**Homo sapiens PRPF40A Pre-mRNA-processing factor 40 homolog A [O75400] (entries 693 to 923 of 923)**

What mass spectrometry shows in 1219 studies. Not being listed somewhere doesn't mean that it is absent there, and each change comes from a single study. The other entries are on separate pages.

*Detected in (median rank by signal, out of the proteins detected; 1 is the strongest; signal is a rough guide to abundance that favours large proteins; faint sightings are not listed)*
2-cell embryo  rank 3600 of 6100 (1 study)
temporal cortex  rank 3500 of 5300 (1 study)
interventricular septum  rank 3500 of 5400 (1 study)
kidney cortex  rank 4000 of 6200 (1 study)
germinal vesicle oocytes  rank 4000 of 6000 (1 study)
left ventricle  rank 4200 of 6700 (2 studies, 3400 to 5000)
cerebral cortex  rank 4100 of 6200 (2 studies, 3600 to 4600)

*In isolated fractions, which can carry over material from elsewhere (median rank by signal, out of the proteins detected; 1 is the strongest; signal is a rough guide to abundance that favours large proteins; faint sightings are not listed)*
KU812 cells, RNA-binding proteome  rank 31 of 1400 (1 study)
Huh7 cells, nucleus  rank 130 of 4200 (1 study)
REH cells, nucleus  rank 83 of 1400 (1 study)
HAP1 cells, nucleus  rank 110 of 2400 (1 study)
HEK293F cells, nucleus  rank 200 of 5100 (1 study)
KBM-7 cells, chromatin  rank 180 of 3200 (1 study)
HEK293 cells, chromatin  rank 230 of 4500 (1 study)
Jurkat cells, nucleus  rank 170 of 1900 (1 study)
naive pluripotent stem cells, chromatin  rank 300 of 5600 (1 study)
U2OS cells, SDS-insoluble fraction  rank 130 of 1000 (1 study)
U2OS cells, microtubule-enriched residue  rank 220 of 2800 (1 study)
RPE1 cells, chromatin  rank 290 of 4600 (1 study)
PC-3 cells, membranes  rank 300 of 4600 (1 study)
fibroblasts, nucleus  rank 400 of 6600 (1 study)
HL-60 cells, nucleus  rank 180 of 1300 (1 study)
HEK293 cells, nucleus  rank 170 of 1200 (1 study)
fibroblasts, nucleus (Homo sapiens with Murine respirovirus)  rank 410 of 6600 (1 study)
BEAS-2B cells, nucleus  rank 300 of 3600 (1 study)
SU-DHL-5 cells, chromatin  rank 300 of 3400 (1 study)
HF-TERT fibroblasts, cell surface (Homo sapiens with human cytomegalovirus)  rank 230 of 1700 (1 study)
plasma cells, cell surface  rank 340 of 3500 (1 study)
MDA-MB-231 cells, extracellular vesicles  rank 260 of 1900 (1 study)
U2OS cells, chromatin  rank 360 of 3600 (2 studies, 300 to 420)
BV-173 cells, cell surface  rank 320 of 2500 (1 study)
RPMI 8226 cells, cell surface  rank 370 of 2900 (2 studies, 330 to 410)
HEK293 cells, Sarkosyl-soluble fraction  rank 410 of 3300 (1 study)
BLaER1 cells, chromatin  rank 490 of 4800 (1 study)
U2OS cells, nucleus  rank 350 of 2300 (2 studies, 250 to 450)
engineered vascular tissue, ECM-enriched extract (guanidine)  rank 650 of 7800 (1 study)
K562 cells, NP-40-soluble fraction  rank 580 of 5400 (1 study)
H1299 cells, nuclear inclusions  rank 460 of 3300 (1 study)
BEL-1 cells, cell surface  rank 380 of 2300 (1 study)
EBV B lymphoblastoid cells, cell surface  rank 420 of 2700 (1 study)
L363 cells, cell surface  rank 450 of 3000 (1 study)
HCT116 cells, nucleus  rank 460 of 3100 (4 studies, 130 to 780)
RPE1 cells, DNA-protein cross-links  rank 390 of 2200 (1 study)
HEK293T cells, REEP5-positive ER membrane vesicles  rank 510 of 3700 (1 study)
HEK293 cells, nucleoplasm  rank 520 of 3700 (2 studies, 260 to 780)
RS4;11 cells, cell surface  rank 450 of 2600 (1 study)
SH-SY5Y cells, cell surface  rank 420 of 2300 (1 study)
A549 cells, nucleus  rank 350 of 1500 (1 study)
SEM cells, cell surface  rank 440 of 2400 (1 study)
REH cells, cell surface  rank 430 of 2300 (1 study)
HD-MB03 cells, nucleus  rank 430 of 2200 (1 study)
colorectal cancer organoids, culture medium  rank 580 of 3700 (1 study)
ARH-77 cells, cell surface  rank 480 of 2500 (1 study)
KOPN-8 cells, cell surface  rank 460 of 2100 (1 study)
SUP-B15 cells, cell surface  rank 490 of 2300 (1 study)
TOM-1 cells, cell surface  rank 490 of 2300 (1 study)
HEK293 cells, exported nanoparticle-condensate complexes  rank 540 of 2500 (1 study)
AGS cells, extracellular vesicles (Homo sapiens with Helicobacter pylori)  rank 430 of 1600 (1 study)
HEK293T cells, microsomes  rank 920 of 6400 (1 study)
kidney organoids, cellular fraction  rank 760 of 4100 (1 study)
rhabdomyosarcoma cells, membranes  rank 800 of 4500 (1 study)
AMO-1 cells, cell surface  rank 630 of 2600 (3 studies, 510 to 770)
MDA-MB-231 cells, nucleus  rank 830 of 4600 (1 study)
MCF-7 cells, extracellular vesicles  rank 570 of 2100 (1 study)
MM.1S cells, cell surface  rank 730 of 2900 (1 study)
pancreatic cancer cell lines, nucleus  rank 730 of 2800 (1 study)
LAPC-4 cells, extracellular vesicles  rank 1100 of 5600 (1 study)
NCI-H358 cells in decellularized lung scaffold, extracellular matrix extract (Homo sapiens with Rattus norvegicus)  rank 780 of 3000 (1 study)
iPSC-derived cardiac fibroblast matrix, decellularized extracellular matrix  rank 1100 of 5700 (1 study)
pancreatic cancer cell lines, culture medium  rank 960 of 4100 (1 study)
foreskin fibroblasts, nucleus  rank 1000 of 4500 (1 study)
virions (Zaire ebolavirus with Homo sapiens)  rank 870 of 3300 (1 study)
fetal cortex cerebroids, soluble ECM fraction  rank 810 of 2800 (1 study)
LNCaP cells, extracellular vesicles  rank 970 of 3800 (1 study)
lung cancer cell lines, culture medium  rank 1100 of 4100 (1 study)
K562 cells, lysosomes  rank 1000 of 3700 (1 study)
neuroblastoma xenograft, plasma membrane  rank 1100 of 4400 (1 study)
kidney organoids, extracellular matrix  rank 1000 of 3500 (1 study)
metastatic melanoma tissue, extracellular vesicles  rank 1400 of 6000 (1 study)
cancer-associated fibroblasts, culture medium  rank 1200 of 4100 (1 study)
HBEC34-KT cells, culture medium  rank 1500 of 5000 (1 study)
glioblastoma cells, mitochondria-associated membranes  rank 2100 of 7500 (1 study)
engineered vascular tissue, soluble extract  rank 2300 of 8100 (1 study)

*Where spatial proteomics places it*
nucleus  U2OS cells, NCI-H1568 cells, NCI-H1975 cells, NCI-H2009 cells, NCI-H727 cells, liver, HEK293 cells, SGBS adipocytes, SGBS preadipocytes, THP-1 cells, iNeurons, CFBE41o- cells

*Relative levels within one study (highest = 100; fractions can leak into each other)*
HCC1937 cells 100, HCC2157 cells 61, MDA-MB-453 cells 58, SUM185PE cells 49, down to BT-549 cells 30
induced pluripotent stem cells 100, neural progenitor cells 57, cortical neurons 24
induced pluripotent stem cells 100, iPSC-derived endothelial cells 39, HUVEC 35
stromal vascular fraction 100, white adipose tissue 33, adipocytes 24
SW1990 cells 100, MIA PaCa-2 cells 76, PANC-1 cells 69, Panc 10.05 cells 54, down to HPAC cells 27
A2780 cells 100, IGROV1 cells 86, SK-OV-3 cells 82, JHOC-5 cells 74, down to OVSAHO cells 47
fractions of neural stem cells: nucleus 100, whole 29, cytosol 16
fractions of HEK293T cells: REEP5-positive ER membrane vesicles 100, whole 78, microsomes 52
fractions of MDA-MB-231 cells: small extracellular vesicles 100, blebbisomes 30, large extracellular vesicles 13, motile vesicles 11

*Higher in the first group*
human 22Rv1 prostate cancer cells | PeS-9 (4 µM, 4 h) vs DMSO vehicle | 1.7-fold (n=3)
human 22Rv1 prostate cancer cells | PeS-9 (4 µM, 48 h) vs DMSO vehicle | 1.7-fold (n=3)
human A673 Ewing sarcoma cells | 3D culture vs 2D adherent culture, control shGFP cells | 1.4-fold (n=3)
primary human brain astrocytes cultured from healthy cortical tissue | HIV-1 and SARS-CoV-2 co-infection vs mock | 1.6-fold (n=3)
sorted CD14++CD16- classical blood monocytes of adults | ARDS vs healthy control | 2-fold (n=4)
surgically resected breast tissue from patients with triple-negative breast cancer | triple-negative breast tumor vs matched adjacent non-tumor tissue | 1.6-fold (n=9)
colon tissue from colorectal cancer patients | colorectal cancer tumor vs adjacent normal tissue | 1.5-fold (n=45)
laser-microdissected epithelial cells from human fallopian tube lesions and high-grade serous carcinoma | invasive carcinoma vs FOXJ1-negative epithelium | 1.5-fold (n=6)
crude chromatin fraction of human HEK293 cells | heat shock vs control | 1.6-fold (n=3)
urea-soluble insoluble fraction of human HEK293 cells transfected with huntingtin exon 1 constructs | Httex1 72Q vs Httex1 16Q | 6.2-fold (n=3)
urea-soluble insoluble fraction of human HEK293 cells transfected with huntingtin exon 1 constructs | Httex1 72Q-GFP vs GFP alone | 2.9-fold (n=3)
human HT-29 colorectal adenocarcinoma cells | 25 µM mitragynine (24 h) vs DMSO vehicle | 1.6-fold (n=5)
human HT-29 colorectal adenocarcinoma cells | 50 µM mitragynine (24 h) vs DMSO vehicle | 1.6-fold (n=5)
polysomes isolated from human Huh7 cells | poliovirus (4 h) vs mock | 2.2-fold (n=3)
human induced pluripotent stem cells 201B7 vs human dermal fibroblasts HDF1388 in culture | iPSC 201B7 vs parental dermal fibroblasts | 2.2-fold (n=3)
small extracellular vesicles from the supernatant of human iPSC-derived astrocytes | JC polyomavirus infection (day 14) vs mock infection | 3.7-fold (n=4)
small extracellular vesicles from the supernatant of human iPSC-derived astrocytes | JC polyomavirus infection (day 28) vs mock infection | 14-fold (n=4)
human NGN3-inducible iPSC-derived neurons (NGN3m line) differentiated in culture | day 5 vs day 0 of doxycycline-induced NGN3 differentiation | 1.7-fold (n=3)
human Ff-I01 iPSCs differentiated into hepatocyte-like cells in 2D culture | day 7 of differentiation vs day 0 iPSCs | 1.6-fold (n=3)
liver tissue from patients with hepatocellular carcinoma | hepatocellular carcinoma tumor vs adjacent non-tumor tissue | 2.1-fold (n=124)
fresh-frozen tumour tissue from patients with liver or bile duct cancers | hepatocellular carcinoma vs intrahepatic cholangiocarcinoma on normal liver | 3-fold (n=6)
RIPA-insoluble protein fraction of human liver tissue | severe alcohol-related hepatitis vs alcohol-related cirrhosis | 2.9-fold (n=11)
mitochondria isolated from COX4I1-knockout human MOLM-13 leukemia cells | wild-type COX4I1 cDNA vs empty vector | 1.4-fold (n=3)
formalin-fixed paraffin-embedded pancreas tissue from people | pancreatoblastoma vs normal | 2-fold (n=9)
human SW620 colorectal cancer cells | oxaliplatin vs untreated, both with OGT knockdown | 1.6-fold (n=3)
culture supernatant of human U937 cells | TNF plus Smac mimetic plus IDN-6556 (7 h) vs untreated | 2.6-fold (n=4)

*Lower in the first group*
human ASC/TERT1 adipose-derived mesenchymal stem cells carrying an empty vector | osteogenic induction for 14 days vs growth medium (day 0), mock control cells | 1.5-fold (n=3)
human cerebral organoids derived from stem cells | day 70 vs day 0 of differentiation | 1.3-fold (n=4)
human cerebral organoids derived from stem cells | day 120 vs day 0 of differentiation | 1.4-fold (n=4)
10-week cortical organoids differentiated from human induced pluripotent stem cells vs human induced pluripotent stem cells (UCLiOO017-A-1 line) | cortical organoids (IDMA medium) vs undifferentiated iPSCs | 2.4-fold (n=3)
10-week cortical organoids differentiated from human induced pluripotent stem cells vs human induced pluripotent stem cells (UCLiOO017-A-1 line) | cortical organoids (BrainPhys medium) vs undifferentiated iPSCs | 5.5-fold (n=3)
normal human dermal fibroblasts cultured in vitro | conversion into adipocyte-like cells vs non-converted fibroblasts | 1.6-fold (n=6)
esophageal biopsies from humans | Barrett's esophagus vs normal esophagus | 2.4-fold (n=5)
human HEK293T cells | cysteine-free medium vs complete medium (24 h) | 1.7-fold (n=4)
human induced pluripotent stem cells undergoing hepatogenic differentiation | day 12 of hepatogenic differentiation vs day 0 undifferentiated | 1.9-fold (n=4)
human induced pluripotent stem cells undergoing hepatogenic differentiation | day 12 of HC3X differentiation vs day 0 undifferentiated | 2.3-fold (n=4)
human induced pluripotent stem cells undergoing hepatogenic differentiation | day 20 of HC3X differentiation vs day 0 undifferentiated | 3.6-fold (n=4)
immature hepatocytes (day 16 of differentiation) derived from human embryonic stem cells | HNF4A DNA-binding domain deletion vs wild type, at day 16 | 1.7-fold (n=4)
human hTERT RPE-1 retinal pigment epithelial cells | ionizing radiation-induced senescence vs proliferating cells | 1.7-fold (n=4)
H9 human embryonic stem cells differentiating into induced neurons by NGN2 induction | day 1 vs day 0 of neuronal differentiation | 2.1-fold (n=2)
H9 human embryonic stem cells differentiating into induced neurons by NGN2 induction | day 2 vs day 0 of neuronal differentiation | 2.4-fold (n=2)
H9 human embryonic stem cells differentiating into induced neurons by NGN2 induction | day 4 vs day 0 of neuronal differentiation | 2.2-fold (n=2)
H9 human embryonic stem cells differentiating into induced neurons by NGN2 induction | day 6 vs day 0 of neuronal differentiation | 2-fold (n=2); this study has 3 more such comparisons
human iPSC-derived NGN2-induced glial-free excitatory neurons (igNeurons) differentiated from iPSCs | 9 days of differentiation vs undifferentiated iPSCs | 1.5-fold (n=3)
human iPSC-derived NGN2-induced glial-free excitatory neurons (igNeurons) differentiated from iPSCs | day 40 neurons vs undifferentiated iPSCs | 2.4-fold (n=3)
human iPSC-derived cells carrying doxycycline-inducible NGN2, cultured feeder-free | day 7 of neuronal induction vs undifferentiated iPSCs | 1.7-fold (n=3)
human iPSC-derived cells carrying doxycycline-inducible NGN2, cultured feeder-free | day 14 of neuronal induction vs undifferentiated iPSCs | 1.9-fold (n=3)
human iPSC-derived endothelial cells vs human induced pluripotent stem cells | iPSC-derived endothelial cells (day 21) vs undifferentiated iPSCs | 2.3-fold (n=3)
human KOLF2.1J iPSCs differentiated into neurons in culture | day 10 of neuronal differentiation vs undifferentiated iPSCs | 1.6-fold (n=5)
human KOLF2.1J iPSCs differentiated into neurons in culture | day 14 of neuronal differentiation vs undifferentiated iPSCs | 2-fold (n=5)
human KOLF2.1J iPSCs differentiated into neurons in culture | day 21 of neuronal differentiation vs undifferentiated iPSCs | 2.2-fold (n=5)
human Ff-I01 iPSCs differentiated into hepatocyte-like cells in 2D culture | day 21 of differentiation vs day 0 iPSCs | 1.8-fold (n=3)
NP-40-soluble proteins of human K562 cells | heat shock (0 h recovery) vs mock shock | 1.7-fold (n=3)
NP-40-soluble proteins of human K562 cells | heat shock (1 h recovery) vs mock shock | 1.5-fold (n=3)
NP-40-soluble proteins of human K562 cells | heat shock (2 h recovery) vs mock shock | 1.6-fold (n=3)
NP-40-soluble proteins of human K562 cells | heat shock (3 h recovery) vs mock shock | 1.5-fold (n=3)
lysosomes isolated by Lyso-IP from human K562 CRISPRi cells (total lysosomal extract) | ATP6V1E1 knockdown vs non-targeting control | 2.3-fold (n=3)
human K562 chronic myeloid leukemia cells and their imatinib-resistant derivative ImR | imatinib-resistant ImR vs parental K562, both drug-free | 1.3-fold (n=4)
human MDA-MB-231 breast cancer cells | palbociclib (7 days) vs DMSO, in serum-containing medium | 1.7-fold (n=2)
human MDA-MB-231 breast cancer cells | palbociclib (7 days) vs DMSO, serum-free medium for the last 24 h | 1.5-fold (n=3)
neural progenitor cells differentiated from human induced pluripotent stem cells vs human induced pluripotent stem cells | neural progenitor cells vs pluripotent stem cells | 1.6-fold (n=6)
human OV231 ovarian cancer cells | wheldone (1 µM, 24 h) vs DMSO | 1.6-fold (n=3)
human ReNcell neural stem cells differentiated into neurons | day 18 vs day 0 of neuronal induction, 2D culture | 1.5-fold (n=2)
human RPE1 cells arrested in G1 with palbociclib | palbociclib alone (enlarged) vs palbociclib plus Torin1 for 6 days | 1.3-fold (n=3)
tissue-engineered human veins | reconditioning with whole blood vs decellularized | 1.4-fold (n=15)
human WI-38 fibroblast cells | aging vs control | 2-fold

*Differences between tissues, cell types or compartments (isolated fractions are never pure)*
Homo sapiens | embryonal carcinoma cells vs foreskin fibroblasts | 2.5-fold higher (n=3)
Homo sapiens | primary adipocytes vs stromal vascular fraction | 4.1-fold lower (n=7)
Homo sapiens | cancer-associated fibroblasts vs cancer cell lines | 1.5-fold lower (n=3)
Homo sapiens CD4+ T cells | nucleus vs cytosol, resting cells | 11-fold higher (n=3)
cortical brain tissue of healthy adult humans | isolated cerebral vessels vs bulk cortical tissue | 3.4-fold higher (n=4)
Homo sapiens cultured cells | nucleus vs cytoplasm in mock-infected cells | 100-fold higher (n=4)
conditioned medium of human DiFi colorectal cancer cells grown in a 3D hollow-fiber bioreactor | non-vesicular fraction vs small EVs | quantified only in Non-vesicular (n=4)
Homo sapiens | embryonic stem cells vs foreskin fibroblasts | 3.2-fold higher (n=3)
Homo sapiens | fibroblasts vs iPSCs | 1.6-fold lower (n=3)
Homo sapiens | foreskin fibroblasts vs H9 embryonic stem cells | 1.5-fold lower (n=3)
Homo sapiens | foreskin fibroblasts vs HS980 embryonic stem cells | 1.5-fold lower (n=3)
Homo sapiens foreskin fibroblasts | nuclear vs cytoplasmic fraction, mock-infected | 4.1-fold higher (n=3)
Homo sapiens HEK293F cells | nuclear fraction vs cytoplasmic fraction | 33-fold higher (n=4)
human HEK293T cells expressing cleavable epitope-tagged REEP5 | microsomes vs cell lysate | 1.5-fold lower (n=3)
human HEK293T cells expressing cleavable epitope-tagged SEC61b | microsomes vs cell lysate | 1.6-fold lower (n=3)
Homo sapiens | HT-29 cells vs iPSCs | 1.3-fold lower (n=3)
Homo sapiens | HUVECs vs iPSCs | 2.6-fold lower (n=3)
Homo sapiens iPSC-derived cortical neurons | neurites vs somata, wild-type ZNF804A | 2.8-fold lower (n=5)
sorted cells of the IDH1-mutant astrocytoma-derived line LGG275 after growth factor withdrawal | CD44-negative GLAST-negative oligodendrocyte-like cells vs CD44-positive GLAST-positive astrocyte-like cells | 1.7-fold higher (n=3)
Homo sapiens | liver sinusoidal endothelial cells vs hepatocytes | 2.4-fold higher (n=3)
extracellular vesicles from human MDA-MB-231 breast cancer cells | MoVes vs small EVs | 9.2-fold lower (n=3)
human neural stem cells | nucleus vs whole cell input | 3.4-fold higher (n=4)
human neural stem cells | nucleus vs cytosol | 6-fold higher (n=4)
Homo sapiens | whole adipose tissue vs stromal vascular fraction | 2.5-fold lower (n=7)

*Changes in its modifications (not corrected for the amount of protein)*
K385 acetylation (O75400): human HAP1 cells | HDAC3 knockout with catalytically inactive HDAC3 vs wild type | 1.7-fold higher (n=3)
S34 phosphorylation (O75400): human DLD-1 cells | 10% serum (10 min) vs untreated | 1.7-fold higher (n=4)
S34 phosphorylation (O75400): human HaCaT cells | 10% serum (10 min) vs untreated | 1.7-fold higher (n=4)
S34 phosphorylation (O75400): human MIA PaCa-2 cells | 10% serum (10 min) vs untreated | 2.3-fold higher (n=4)
S34 phosphorylation (O75400): human retinal pigment epithelial cells | USP7 inhibitor (2 h) vs untreated | 1.4-fold lower (n=3)
S381 phosphorylation (O75400): human PANC-1 pancreatic carcinoma cells | vvDD-IL2 vaccinia virus infection vs mock | 4.7-fold higher (n=4)
S381 phosphorylation (O75400): human pluripotent stem cells differentiating into cerebral organoids | 4 days vs 0 min of differentiation | 2.6-fold higher (n=4)
S381 phosphorylation (O75400): human pluripotent stem cells differentiating into cerebral organoids | 8 days vs 0 min of differentiation | 1.7-fold higher (n=4)
S787 phosphorylation (O75400): human pluripotent stem cells differentiating into cerebral organoids | 8 days vs 0 min of differentiation | 1.4-fold higher (n=4)
S883 phosphorylation (O75400): human Jurkat T cells | activation for 6 h vs unstimulated | 2-fold lower (n=3)
S883 phosphorylation (O75400): human Jurkat T cells | activation for 18 h vs unstimulated | 1.6-fold lower (n=3)
S883 phosphorylation (O75400): human pluripotent stem cells differentiating into cerebral organoids | 8 days vs 0 min of differentiation | 2.7-fold lower (n=4)
S883 phosphorylation (O75400): human SW-480 colorectal adenocarcinoma cells | LB-100 (4 µM, 12 h) vs untreated | 1.8-fold higher (n=4)
S883 phosphorylation (O75400): human SW837 colorectal cancer cells | MRTX1257 (72 h) vs DMSO | 6.3-fold higher (n=4)
S885 phosphorylation (O75400): human Jurkat T cells | activation for 18 h vs unstimulated | 1.7-fold lower (n=3)
S885 phosphorylation (O75400): human OVCAR5 ovarian cancer cells | cisplatin for 24 h vs untreated, V5 control cells | 1.8-fold higher (n=4)
S885 phosphorylation (O75400): human OVCAR5 ovarian cancer cells | cisplatin for 24 h vs untreated, V5-CT45 cells | 2.9-fold higher (n=4)
S885 phosphorylation (O75400): human skin-derived mast cells cultured from skin | SCF (8 min) vs untreated | 1.8-fold lower (n=3)
S885 phosphorylation (O75400): human skin-derived mast cells cultured from skin | SCF (30 min) vs untreated | 2.1-fold lower (n=3)
S885 phosphorylation (O75400): human skin-derived mast cells cultured from foreskin tissue | SCF (8 min) vs untreated | 1.8-fold lower (n=3)
S885 phosphorylation (O75400): human skin-derived mast cells cultured from foreskin tissue | SCF (30 min) vs untreated | 2.1-fold lower (n=3)
S885 phosphorylation (O75400): human pluripotent stem cells differentiating into cerebral organoids | 1 day vs 0 min of differentiation | 1.9-fold lower (n=4)
S885 phosphorylation (O75400): human SW837 colorectal cancer cells | MRTX1257 (72 h) vs DMSO | 2.4-fold higher (n=4)
S888 phosphorylation (O75400): human NCI-H358 lung cancer cells | MRTX1257 (24 h) vs DMSO | 1.3-fold higher (n=4)
S888 phosphorylation (O75400): human NCI-H358 lung cancer cells | MRTX1257 (72 h) vs DMSO | 1.4-fold higher (n=4)
S888 phosphorylation (O75400): human retinal pigment epithelial cells | okadaic acid vs untreated | 1.4-fold lower (n=3)
S888 phosphorylation (O75400): human pluripotent stem cells differentiating into cerebral organoids | 8 days vs 0 min of differentiation | 1.8-fold lower (n=4)
S888 phosphorylation (O75400): human SW-480 colorectal adenocarcinoma cells | LB-100 (4 µM, 12 h) vs untreated | 1.6-fold lower (n=4)
S888 phosphorylation (O75400): human SW837 colorectal cancer cells | MRTX1257 (72 h) vs DMSO | 1.3-fold higher (n=4)
S888 phosphorylation (O75400): CMAS knockout THP-1 macrophages stimulated with LPS | lipid-tethered Siglec-9 glycopolypeptide vs vehicle, both with LPS for 5 min | 1.4-fold lower (n=3)
S933 phosphorylation (O75400): human SW-480 colorectal adenocarcinoma cells | LB-100 (4 µM, 12 h) vs untreated | 4-fold lower (n=4)
S935 phosphorylation (O75400): human SW-480 colorectal adenocarcinoma cells | LB-100 (4 µM, 12 h) vs untreated | 3.3-fold lower (n=4)
S938 phosphorylation (O75400): human Jurkat T cells | activation for 15 min vs unstimulated | 3.1-fold higher (n=3)
S938 phosphorylation (O75400): human Jurkat T cells | activation for 6 h vs unstimulated | 6-fold higher (n=3)
S938 phosphorylation (O75400): human MIA PaCa-2 pancreatic cancer cells | MRTX1257 (24 h) vs DMSO | 1.8-fold higher (n=4)
S938 phosphorylation (O75400): human MM.1S multiple myeloma cells | 18 nM carfilzomib (24 h) vs DMSO | 9-fold higher (n=3)
S938 phosphorylation (O75400): human SW837 colorectal cancer cells | MRTX1257 (24 h) vs DMSO | 1.3-fold higher (n=4)
S938 phosphorylation (O75400): human SW837 colorectal cancer cells | MRTX1257 (72 h) vs DMSO | 2.4-fold higher (n=4)
T373 phosphorylation (O75400): human MIA PaCa-2 pancreatic cancer cells | MRTX1257 (24 h) vs DMSO | 1.3-fold lower (n=4)
T373 phosphorylation (O75400): human PANC-1 pancreatic carcinoma cells | vvDD-IL2 vaccinia virus infection vs mock | 1.5-fold lower (n=4)
T373 phosphorylation (O75400): human RPE-1 retinal pigment epithelial cells | kinase-dead DYRK1A(K188R)-SFB vs wild-type DYRK1A-SFB overexpression | 2.2-fold higher (n=4)
T373 phosphorylation (O75400): differentiated human SGBS adipocytes at day 12 | 2 µM rosiglitazone vs solvent control | 2.4-fold higher (n=4)
T373 phosphorylation (O75400): differentiated human SGBS adipocytes at day 12 vs human SGBS preadipocytes | differentiated adipocytes (solvent) vs preadipocytes | 3.5-fold lower (n=4)
T932 phosphorylation (O75400): human SW837 colorectal cancer cells | MRTX1257 (24 h) vs DMSO | 2-fold higher (n=4)
T932 phosphorylation (O75400): human SW837 colorectal cancer cells | MRTX1257 (72 h) vs DMSO | 4.1-fold higher (n=4)
T948 phosphorylation (O75400): human BT-474 cells | 10% serum (10 min) vs untreated | 2.1-fold higher (n=4)
T948 phosphorylation (O75400): human DLD-1 cells | 10% serum (10 min) vs untreated | 2.7-fold higher (n=4)
T948 phosphorylation (O75400): human retinal pigment epithelial cells | okadaic acid vs untreated | 1.6-fold higher (n=3)